## yeeY, Uncharacterized HTH-type transcriptional regulator YeeY, Escherichia coli

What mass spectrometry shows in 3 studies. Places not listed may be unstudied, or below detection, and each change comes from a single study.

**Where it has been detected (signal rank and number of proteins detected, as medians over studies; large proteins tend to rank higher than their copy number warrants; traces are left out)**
  biofilm — #1400 of 2500 (1 study)

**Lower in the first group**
  sdsR deletion vs wild type [Escherichia coli K-12 MG1655 cells grown in Gutnick minimal medium and nitrogen-starved for 24 h]: 1.5-fold (n=3)
  hfq deletion vs wild type [Escherichia coli K-12 MG1655 cells grown in Gutnick minimal medium and nitrogen-starved for 24 h]: 2.4-fold (n=3)
  K4M* strain vs K4e parental strain, during mevalonate production [engineered formatotrophic Escherichia coli K4 strains carrying the mevalonate pathway plasmid]: 2.7-fold (n=4)